## Organic acids and sugars measured by derivatization LC-MS/MS in serum of healthy Chinese adults

Fasting serum from healthy adults in northern China, the controls of a type 2 diabetes cohort, was analysed after chemical derivatization. Organic acids, keto acids, short-chain fatty acids and sugars were measured by reversed-phase triple-quadrupole LC-MS/MS. Serum stood at room temperature for an hour before separation, during which blood cells can keep consuming glucose and releasing pyruvate.

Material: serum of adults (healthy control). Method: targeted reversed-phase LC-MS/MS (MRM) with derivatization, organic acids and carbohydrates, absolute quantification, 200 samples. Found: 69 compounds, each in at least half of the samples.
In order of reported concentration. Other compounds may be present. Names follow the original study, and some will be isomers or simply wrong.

Glucose; Pyruvic acid; Citric acid; Galactose; 3-Hydroxybutyric acid; 2-Oxoglutaric acid; Oxalic acid; Mannose; Threonic acid; 2-Hydroxybutyric acid; cis-Aconitic acid; Gluconic acid; 3-Methyl-2-oxovaleric acid; Ketoleucine; 2-Oxoisovaleric acid; Glyoxylic acid; 3-Hydroxyisobutyric acid; Acetic acid; Glyceric acid; Malic acid; Glycolic acid; Glutaconic acid; 2-Hydroxy-3-methylbutyric acid; Ribose; Acetoacetic acid; Fructose; Succinic acid; Ribonic acid; 2-Oxobutanoic acid.
Galactaric acid; Glucuronic acid; Propionic acid; Hydroxyisocaproic acid; Adipic acid; Hydroxyisovaleric acid; 3,4-Dihydroxybutyric acid; Erythrose; Glucaric acid; Capric acid; Shikimic acid; Caprylic acid; 2-Hydroxyadipic acid; Caproic acid; Butyric acid; Fucose; Methylmalonic acid; Fumaric acid; 2-Hydroxyglutaric acid; Glyceraldehyde; 2-Oxoadipic acid; Isobutyric acid; Glutaric acid; Isovaleric acid; Ethylmalonic acid; 2-Methylbutyric acid; Hydroxypyruvic acid; 3-Hydroxyglutaric acid; Malonic acid.
Valeric acid; 2-Hydroxy-2-methylbutyric acid; Isocaproic acid; Suberic acid; Sebacic acid; 2-Hydroxycaproic acid; 3-Methylvaleric acid; 2-Methylhexanoic acid; Heptanoic acid; 3-Hydroxysebacic acid; 3-Hydroxy-3-methylglutaric acid.

Glucose dominates, followed by pyruvate and the citric acid cycle intermediates citrate and 2-oxoglutarate. Ketone bodies, the branched-chain keto acids derived from leucine, isoleucine and valine, and gut-derived short-chain fatty acids such as acetate and propionate appear further down.